Title: Saccharomyces cerevisiae DNA damage tolerance protein RHC31 (AOS1)

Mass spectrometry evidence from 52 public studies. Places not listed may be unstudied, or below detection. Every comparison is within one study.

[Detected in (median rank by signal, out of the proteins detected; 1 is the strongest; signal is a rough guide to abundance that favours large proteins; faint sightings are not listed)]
  cultured cells — rank 1600 of 3400 (50 studies, middle half 1300 to 2100)
  meiotic cells — rank 1500 of 2600 (1 study)

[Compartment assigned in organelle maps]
  nucleus — yeast cells

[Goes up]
  37 °C for 60 min vs 25 °C, Hsf1-depleted Msn2/4-deleted cells [Saccharomyces cerevisiae cells]: 5.6x (n=3)
  Hsf1 depletion with Msn2/Msn4 deletion vs wild type, at 37 °C for 60 min [Saccharomyces cerevisiae cells]: 6.8x (n=3)

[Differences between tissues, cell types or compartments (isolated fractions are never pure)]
  Elo3-isolated ER membranes vs whole cell lysate [Saccharomyces cerevisiae cells expressing Elo3 bait grown in SCD complete medium]: 2.5x lower (n=3)
  Rtn1-isolated ER membranes vs whole cell lysate [Saccharomyces cerevisiae cells expressing Rtn1 bait grown in SCD complete medium]: 2.9x lower (n=3)